## Zfp91 – E3 ubiquitin-protein ligase ZFP91 in Rattus norvegicus

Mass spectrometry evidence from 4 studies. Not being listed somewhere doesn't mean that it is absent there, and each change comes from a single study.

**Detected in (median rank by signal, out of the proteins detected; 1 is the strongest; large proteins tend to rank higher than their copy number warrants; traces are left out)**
* INS-1E cells	#3200 of 10000 (1 study)
* testis	#3400 of 5600 (1 study)
* primitive heart tube	#4400 of 7100 (1 study)
* bone marrow mesenchymal stromal cells	#4900 of 7300 (1 study)
* heart primordium	#4900 of 7200 (1 study)

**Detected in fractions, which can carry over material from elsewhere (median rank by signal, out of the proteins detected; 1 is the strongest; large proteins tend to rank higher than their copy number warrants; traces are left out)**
* INS-1E cells, nucleus	#2100 of 9300 (1 study)
* INS-1E cells, membranes	#2400 of 9300 (1 study)

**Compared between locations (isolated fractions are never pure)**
* cytoplasm vs total lysate, in Rattus norvegicus INS-1E cells: 1.6× lower (n=3)
* nucleus vs total lysate, in Rattus norvegicus INS-1E cells: 1.6× higher (n=3)